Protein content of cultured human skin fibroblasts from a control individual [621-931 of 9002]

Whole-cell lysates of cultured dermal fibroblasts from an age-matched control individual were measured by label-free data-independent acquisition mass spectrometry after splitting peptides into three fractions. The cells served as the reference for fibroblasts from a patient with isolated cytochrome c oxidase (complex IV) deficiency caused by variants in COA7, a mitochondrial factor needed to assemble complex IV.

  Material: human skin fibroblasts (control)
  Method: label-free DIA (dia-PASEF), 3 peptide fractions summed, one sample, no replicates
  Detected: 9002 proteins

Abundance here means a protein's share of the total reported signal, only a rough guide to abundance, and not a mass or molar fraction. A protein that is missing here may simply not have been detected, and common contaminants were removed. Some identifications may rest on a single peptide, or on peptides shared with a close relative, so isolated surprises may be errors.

Chloride intracellular channel protein 4 (CLIC4): 0.023%; Stress-70 protein, mitochondrial (HSPA9): 0.023%; Calponin-3 (CNN3): 0.023%; GTP-binding nuclear protein Ran (RAN): 0.023%; Dynamin-1-like protein (DNM1L): 0.023%; Small ribosomal subunit protein eS6 (RPS6): 0.022%; Chondroitin sulfate proteoglycan 4 (CSPG4): 0.022%; ADP-ribosylation factor-like protein 2-binding protein (ARL2BP): 0.022%; Matrin-3 (MATR3): 0.022%; S-formylglutathione hydrolase (ESD): 0.022%; Mitogen-activated protein kinase 1 (MAPK1): 0.022%; Zinc finger CCCH-type containing, antiviral 1 (ZC3HAV1): 0.022%; X-ray repair cross-complementing protein 5 (XRCC5): 0.022%; NADH dehydrogenase [ubiquinone] flavoprotein 3, mitochondrial (NDUFV3): 0.022%; Amyloid-beta precursor protein (APP): 0.022%; 26S proteasome non-ATPase regulatory subunit 2 (PSMD2): 0.022%; Cysteine-rich protein 1 (CRIP1): 0.022%; Vesicle-associated membrane protein 5 (VAMP5): 0.022%; Astrocytic phosphoprotein PEA-15 (PEA15): 0.022%; Calumenin (CALU): 0.022%; Aldo-keto reductase family 1 member B1 (AKR1B1): 0.022%; Chromatin target of PRMT1 protein (CHTOP): 0.021%; Proteasome subunit alpha type-6 (PSMA6): 0.021%.
Plasma membrane calcium-transporting ATPase 4 (ATP2B4): 0.021%; Aspartate aminotransferase, mitochondrial (GOT2): 0.021%; Large ribosomal subunit protein eL28 (RPL28): 0.021%; Selenoprotein M (SELENOM): 0.021%; Single-stranded DNA-binding protein, mitochondrial (SSBP1): 0.021%; Histone acetyltransferase type B catalytic subunit (HAT1): 0.021%; Prostaglandin reductase 1 (PTGR1): 0.021%; Erlin-2 (ERLIN2): 0.021%; Thioredoxin-dependent peroxide reductase, mitochondrial (PRDX3): 0.021%; Tubulin alpha-3E chain (TUBA3E): 0.021%; Phosphoacetylglucosamine mutase (PGM3): 0.021%; Ribose-phosphate pyrophosphokinase 1 (PRPS1): 0.021%; H/ACA ribonucleoprotein complex subunit 1 (GAR1): 0.021%; Proliferating cell nuclear antigen (PCNA): 0.021%; Matrix metalloproteinase-14 (MMP14): 0.021%; Nuclear autoantigen Sp-100 (SP100): 0.02%; Collagen alpha-2(VI) chain (COL6A2): 0.02%; Dual specificity protein phosphatase 3 (DUSP3): 0.02%; Protein-glutamine gamma-glutamyltransferase 2 (TGM2): 0.02%; 3-hydroxyisobutyrate dehydrogenase, mitochondrial (HIBADH): 0.02%; Nestin (NES): 0.02%; Citrate synthase, mitochondrial (CS): 0.02%; Prolow-density lipoprotein receptor-related protein 1 (LRP1): 0.02%.
Heat shock protein beta-8 (HSPB8): 0.02%; Transmembrane emp24 domain-containing protein 5 (TMED5): 0.02%; Heterogeneous nuclear ribonucleoprotein L (HNRNPL): 0.02%; Transformer-2 protein homolog alpha (TRA2A): 0.02%; Transmembrane protein 263 (TMEM263): 0.02%; RuvB-like 2 (RUVBL2): 0.02%; Catenin alpha-1 (CTNNA1): 0.02%; NADH dehydrogenase [ubiquinone] 1 alpha subcomplex subunit 2 (NDUFA2): 0.02%; Protein PALS2 (PALS2): 0.02%; RAB1B, member RAS oncogene family (RAB1B): 0.02%; 2,4-dienoyl-CoA reductase [(3E)-enoyl-CoA-producing], mitochondrial (DECR1): 0.02%; Exportin-2 (CSE1L): 0.02%; LEM domain-containing protein 2 (LEMD2): 0.02%; NADH dehydrogenase [ubiquinone] flavoprotein 2, mitochondrial (NDUFV2): 0.02%; Glutathione synthetase (GSS): 0.02%; Mitochondrial import receptor subunit TOM70 (TOMM70): 0.02%; Crk-like protein (CRKL): 0.02%; RING finger protein 11 (RNF11): 0.02%; Ras-related protein Rab-10 (RAB10): 0.02%; Glutathione S-transferase Mu 1 (GSTM1): 0.02%; Elongation factor Tu, mitochondrial (TUFM): 0.02%; Small ribosomal subunit protein uS19 (RPS15): 0.019%; Macrophage-capping protein (CAPG): 0.019%.
Rho-related GTP-binding protein RhoC (RHOC): 0.019%; 14-3-3 protein gamma (YWHAG): 0.019%; Ubiquilin-1 (UBQLN1): 0.019%; Phostensin (PPP1R18): 0.019%; Testin (TES): 0.019%; Ubiquitin-conjugating enzyme E2 variant 2 (UBE2V2): 0.019%; Eukaryotic translation initiation factor 2 subunit 3 (EIF2S3): 0.019%; Midasin (MDN1): 0.019%; Ubiquitin thioesterase otulin (OTULIN): 0.019%; Protein PRRC1 (PRRC1): 0.019%; Serine/threonine-protein phosphatase CPPED1 (CPPED1): 0.019%; Beta-2-syntrophin (SNTB2): 0.019%; Sodium/potassium-transporting ATPase subunit alpha-3 (ATP1A3): 0.019%; Beta-actin-like protein 2 (ACTBL2): 0.019%; EMILIN-1 (EMILIN1): 0.019%; 5'-nucleotidase (NT5E): 0.019%; Carbonyl reductase [NADPH] 1 (CBR1): 0.019%; Reversion-inducing cysteine-rich protein with Kazal motifs (RECK): 0.019%; DAZ-associated protein 1 (DAZAP1): 0.019%; SWI/SNF-related matrix-associated actin-dependent regulator of chromatin subfamily B member 1 (SMARCB1): 0.019%; Deoxycytidine kinase (DCK): 0.019%; Heterogeneous nuclear ribonucleoprotein A3 (HNRNPA3): 0.019%; Oligoribonuclease, mitochondrial (REXO2): 0.019%.
Hepatoma-derived growth factor-related protein 2 (HDGFL2): 0.019%; Inactive tyrosine-protein kinase 7 (PTK7): 0.019%; Y-box-binding protein 3 (YBX3): 0.018%; Polyadenylate-binding protein 4 (PABPC4): 0.018%; Proliferation-associated protein 2G4 (PA2G4): 0.018%; Phosphoserine aminotransferase (PSAT1): 0.018%; Kinesin light chain 1 (KLC1): 0.018%; Receptor expression-enhancing protein 5 (REEP5): 0.018%; Peptidyl-prolyl cis-trans isomerase FKBP4 (FKBP4): 0.018%; U6 snRNA-associated Sm-like protein LSm7 (LSM7): 0.018%; Cdc42 effector protein 3 (CDC42EP3): 0.018%; Bcl-2-like protein 2 (BCL2L2): 0.018%; Eukaryotic peptide chain release factor subunit 1 (ETF1): 0.018%; Cilia- and flagella-associated protein 47 (CFAP47): 0.018%; Protein-L-isoaspartate(D-aspartate) O-methyltransferase (PCMT1): 0.018%; Alanine--tRNA ligase, cytoplasmic (AARS1): 0.018%; Beta-2-microglobulin (B2M): 0.018%; NHP2-like protein 1 (SNU13): 0.018%; Calponin-1 (CNN1): 0.018%; Tryptophan--tRNA ligase, cytoplasmic (WARS1): 0.018%; Succinate dehydrogenase [ubiquinone] flavoprotein subunit, mitochondrial (SDHA): 0.018%; Charged multivesicular body protein 1A (CHMP1A): 0.018%; Ferritin heavy chain (FTH1): 0.018%.
Large ribosomal subunit protein eL38 (RPL38): 0.018%; Protein kinase C and casein kinase substrate in neurons protein 2 (PACSIN2): 0.018%; Eukaryotic translation initiation factor 4 gamma 2 (EIF4G2): 0.018%; Neutral alpha-glucosidase AB (GANAB): 0.018%; Regulator of nonsense transcripts 1 (UPF1): 0.018%; Procathepsin L (CTSL): 0.018%; Calpastatin (CAST): 0.018%; Long-chain-fatty-acid--CoA ligase 1 (ACSL1): 0.018%; Nucleoprotein TPR (TPR): 0.018%; BAG family molecular chaperone regulator 3 (BAG3): 0.018%; Pyruvate dehydrogenase E1 component subunit beta, mitochondrial (PDHB): 0.017%; Protein diaphanous homolog 2 (DIAPH2): 0.017%; ADP/ATP translocase 2 (SLC25A5): 0.017%; TIR domain-containing adapter molecule 2 (TICAM2): 0.017%; Transcription elongation factor A protein-like 3 (TCEAL3): 0.017%; Reticulocalbin-2 (RCN2): 0.017%; Eukaryotic translation initiation factor 4 gamma 1 (EIF4G1): 0.017%; Cysteine and glycine-rich protein 2 (CSRP2): 0.017%; Ubiquitin carboxyl-terminal hydrolase isozyme L3 (UCHL3): 0.017%; ATP-binding cassette sub-family B member 6 (ABCB6): 0.017%; Cell surface glycoprotein MUC18 (MCAM): 0.017%; Heterogeneous nuclear ribonucleoprotein A/B (HNRNPAB): 0.017%; Adapter SH3BGRL (SH3BGRL): 0.017%.
CCHC-type zinc finger nucleic acid binding protein (CNBP): 0.017%; N(G),N(G)-dimethylarginine dimethylaminohydrolase 1 (DDAH1): 0.017%; Large ribosomal subunit protein eL20 (RPL18A): 0.017%; Serine hydroxymethyltransferase, mitochondrial (SHMT2): 0.017%; SAFB-like transcription modulator (SLTM): 0.017%; Amino acid transporter heavy chain SLC3A2 (SLC3A2): 0.017%; Large ribosomal subunit protein eL14 (RPL14): 0.017%; Thioredoxin reductase 1, cytoplasmic (TXNRD1): 0.017%; N-sulphoglucosamine sulphohydrolase (SGSH): 0.017%; SAP domain-containing ribonucleoprotein (SARNP): 0.017%; Sodium/potassium-transporting ATPase subunit beta-3 (ATP1B3): 0.017%; Coiled-coil domain-containing protein 50 (CCDC50): 0.017%; GrpE protein homolog 1, mitochondrial (GRPEL1): 0.017%; Chloride channel CLIC-like protein 1 (CLCC1): 0.017%; Sorting nexin-33 (SNX33): 0.017%; RNA-binding protein FXR2 (FXR2): 0.017%; PITH domain-containing protein 1 (PITHD1): 0.017%; Signal transducer and activator of transcription 1-alpha/beta (STAT1): 0.017%; S-adenosylmethionine synthase isoform type-2 (MAT2A): 0.016%; Gap junction alpha-1 protein (GJA1): 0.016%; Actin alpha cardiac muscle 1 (ACTC1): 0.016%; Large ribosomal subunit protein P1 (RPLP1): 0.016%; Ribosome-binding protein 1 (RRBP1): 0.016%.
26S proteasome non-ATPase regulatory subunit 11 (PSMD11): 0.016%; mRNA-decapping enzyme 1A (DCP1A): 0.016%; Persulfide dioxygenase ETHE1, mitochondrial (ETHE1): 0.016%; Guanine nucleotide-binding protein G(I)/G(S)/G(O) subunit gamma-12 (GNG12): 0.016%; Non-POU domain-containing octamer-binding protein (NONO): 0.016%; Heterogeneous nuclear ribonucleoprotein Q (SYNCRIP): 0.016%; Inhibitor of nuclear factor kappa-B kinase-interacting protein (IKBIP): 0.016%; Large ribosomal subunit protein uL29 (RPL35): 0.016%; Ataxin-2-like protein (ATXN2L): 0.016%; Charged multivesicular body protein 1b (CHMP1B): 0.016%; Small ribosomal subunit protein eS24 (RPS24): 0.016%; Collagen alpha-1(VI) chain (COL6A1): 0.016%; Protein LSM14 homolog A (LSM14A): 0.016%; Cytoplasmic aconitate hydratase (ACO1): 0.016%; RNA transcription, translation and transport factor protein (RTRAF): 0.016%; Protein PML (PML): 0.016%; Cytoplasmic dynein 1 light intermediate chain 2 (DYNC1LI2): 0.016%; Ras-related protein Rab-1A (RAB1A): 0.016%; Pyruvate dehydrogenase E1 component subunit alpha, somatic form, mitochondrial (PDHA1): 0.015%; Phosphoenolpyruvate carboxykinase [GTP], mitochondrial (PCK2): 0.015%; Fatty acid synthase (FASN): 0.015%; Ubiquitin-fold modifier 1 (UFM1): 0.015%; Coatomer subunit zeta-2 (COPZ2): 0.015%.
Tumor protein p53-inducible protein 11 (TP53I11): 0.015%; Nucleosome assembly protein 1 like 1 (NAP1L1): 0.015%; Aflatoxin B1 aldehyde reductase member 2 (AKR7A2): 0.015%; Protein NOXP20 (FAM114A1): 0.015%; Leucine--tRNA ligase, cytoplasmic (LARS1): 0.015%; Protein SON (SON): 0.015%; Protein lin-7 homolog A (LIN7A): 0.015%; Iron-sulfur cluster assembly enzyme ISCU (ISCU): 0.015%; Cytochrome b-c1 complex subunit 1, mitochondrial (UQCRC1): 0.015%; FUN14 domain-containing protein 2 (FUNDC2): 0.015%; Fibrillin-2 (FBN2): 0.015%; EWS RNA binding protein 1 (EWSR1): 0.015%; Rho GTPase-activating protein 17 (ARHGAP17): 0.015%; Golgi-associated PDZ and coiled-coil motif-containing protein (GOPC): 0.015%; Bcl-2-associated transcription factor 1 (BCLAF1): 0.015%; Sharpin (SHARPIN): 0.015%; Histone H2B type 1-B (H2BC3): 0.015%; POTE ankyrin domain family member F (POTEF): 0.015%; Endothelin-converting enzyme 1 (ECE1): 0.015%; CD2-associated protein (CD2AP): 0.015%; Sorcin (SRI): 0.015%; Ceramide synthase 2 (CERS2): 0.015%; ATP synthase F(1) complex subunit epsilon, mitochondrial (ATP5F1E): 0.015%.
Farnesyl pyrophosphate synthase (FDPS): 0.015%; Kinesin-like protein KIF2C (KIF2C): 0.015%; Sphingolipid delta(4)-desaturase DES1 (DEGS1): 0.015%; Ankycorbin (RAI14): 0.014%; Spliceosome RNA helicase DDX39B (DDX39B): 0.014%; Histone H2AX (H2AX): 0.014%; Lupus La protein (SSB): 0.014%; Serine--tRNA ligase, cytoplasmic (SARS1): 0.014%; Glutamate--cysteine ligase regulatory subunit (GCLM): 0.014%; Double-strand break repair protein MRE11 (MRE11): 0.014%; Anthrax toxin receptor 1 (ANTXR1): 0.014%; Endoplasmic reticulum junction formation protein lunapark (LNPK): 0.014%; Ubiquitin-like protein ATG12 (ATG12): 0.014%; Translation initiation factor eIF2B subunit gamma (EIF2B3): 0.014%; Protein transport protein Sec61 subunit gamma (SEC61G): 0.014%; Integrin alpha-V (ITGAV): 0.014%; WASH complex subunit 3 (WASHC3): 0.014%; Heat shock protein 105 kDa (HSPH1): 0.014%; Myristoylated alanine-rich C-kinase substrate (MARCKS): 0.014%; U1 small nuclear ribonucleoprotein 70 kDa (SNRNP70): 0.014%; SPARC (SPARC): 0.014%; Glycogenin-1 (GYG1): 0.014%; GDP-L-fucose synthase (GFUS): 0.014%.
Endonuclease G, mitochondrial (ENDOG): 0.014%; H3.7 histone (putative) (H3-7): 0.014%; Catenin delta-1 (CTNND1): 0.014%; Ragulator complex protein LAMTOR4 (LAMTOR4): 0.014%; Ras-related protein Rab-23 (RAB23): 0.014%; Ragulator complex protein LAMTOR2 (LAMTOR2): 0.014%; Serine/threonine-protein kinase 25 (STK25): 0.014%; PRKC apoptosis WT1 regulator protein (PAWR): 0.014%; SRSF protein kinase 1 (SRPK1): 0.014%; Serine/threonine-protein phosphatase 2A 65 kDa regulatory subunit A alpha isoform (PPP2R1A): 0.014%; Cytosolic acyl coenzyme A thioester hydrolase (ACOT7): 0.014%; Actin-related protein 2/3 complex subunit 1A (A0A1W2PNV4): 0.014%; Glia-derived nexin (SERPINE2): 0.014%; Heat shock protein HSP 90-beta (HSP90AB1): 0.014%; Platelet-activating factor acetylhydrolase IB subunit alpha1 (PAFAH1B3): 0.014%; Hepatocyte growth factor-regulated tyrosine kinase substrate (HGS): 0.014%; Large ribosomal subunit protein mL55 (MRPL55): 0.014%; Serine/arginine-rich splicing factor 9 (SRSF9): 0.014%; AP-2 complex subunit beta (AP2B1): 0.014%; Biogenesis of lysosome-related organelles complex 1 subunit 2 (BLOC1S2): 0.014%; AMP deaminase 2 (AMPD2): 0.014%; Uncharacterized protein C1orf198 (C1orf198): 0.014%; Protein MAK16 homolog (MAK16): 0.013%.
Metalloproteinase inhibitor 1 (TIMP1): 0.013%; Serine/threonine-protein kinase PAK 1 (PAK1): 0.013%; Ninein (NIN): 0.013%; Lipoma-preferred partner (LPP): 0.013%; Aminopeptidase N (ANPEP): 0.013%; Prefoldin subunit 2 (PFDN2): 0.013%; Abl interactor 1 (ABI1): 0.013%; Signal recognition particle 14 kDa protein (SRP14): 0.013%; Diablo IAP-binding mitochondrial protein (DIABLO): 0.013%; Ran GTPase-activating protein 1 (RANGAP1): 0.013%; Tubulin-specific chaperone A (TBCA): 0.013%; CCR4-NOT transcription complex subunit 3 (CNOT3): 0.013%; Spliceosome-associated protein CWC27 homolog (CWC27): 0.013%; Peptidyl-prolyl cis-trans isomerase FKBP2 (FKBP2): 0.013%; Vesicle-trafficking protein SEC22b (SEC22B): 0.013%; TATA-binding protein-associated factor 2N (TAF15): 0.013%; Ribosome-recycling factor, mitochondrial (MRRF): 0.013%; Importin-9 (IPO9): 0.013%; UDP-N-acetylhexosamine pyrophosphorylase (UAP1): 0.013%; Large ribosomal subunit protein bL28m (MRPL28): 0.013%; Neurochondrin (NCDN): 0.013%; Segment polarity protein dishevelled homolog DVL-3 (DVL3): 0.013%; Magnesium-dependent phosphatase 1 (NEDD8-MDP1): 0.013%.
Protein Niban 2 (NIBAN2): 0.013%; Actin-related protein 3 (ACTR3): 0.013%; Chromobox protein homolog 1 (CBX1): 0.013%; Protein canopy homolog 2 (CNPY2): 0.013%; MAPK-interacting and spindle-stabilizing protein-like (MAPK1IP1L): 0.013%; Ras-related protein Rab-6A (RAB6A): 0.013%; COP9 signalosome complex subunit 3 (COPS3): 0.013%; Large ribosomal subunit protein uL14 (RPL23): 0.013%; ATP-dependent RNA helicase DDX42 (DDX42): 0.013%; Proteasome subunit alpha type-2 (PSMA2): 0.013%; Prefoldin subunit 5 (PFDN5): 0.013%; Selenoprotein F (SELENOF): 0.013%; Transformer-2 protein homolog beta (TRA2B): 0.013%; Protein canopy homolog 3 (CNPY3): 0.013%; 26S proteasome regulatory subunit 6B (PSMC4): 0.013%; Treacle protein (TCOF1): 0.012%; Nectin-2 (NECTIN2): 0.012%; Gamma-enolase (ENO2): 0.012%; Metalloreductase STEAP3 (STEAP3): 0.012%; Ras-related protein Ral-A (RALA): 0.012%; Paired mesoderm homeobox protein 1 (PRRX1): 0.012%; Serpin B6 (SERPINB6): 0.012%; Methanethiol oxidase (SELENBP1): 0.012%.
Translin (TSN): 0.012%; Mediator of RNA polymerase II transcription subunit 22 (MED22): 0.012%; LRRN4 C-terminal-like protein (LRRN4CL): 0.012%; Trifunctional enzyme subunit alpha, mitochondrial (HADHA): 0.012%; Endoplasmic reticulum resident protein 44 (ERP44): 0.012%; Inosine triphosphate pyrophosphatase (ITPA): 0.012%; Aldo-keto reductase family 1 member C1 (AKR1C1): 0.012%; Muscleblind-like protein 1 (MBNL1): 0.012%; Enoyl-CoA delta isomerase 1, mitochondrial (ECI1): 0.012%; Syntaxin-7 (STX7): 0.012%; Protein Spindly (SPDL1): 0.012%; BLOC-1-related complex subunit 6 (BORCS6): 0.012%.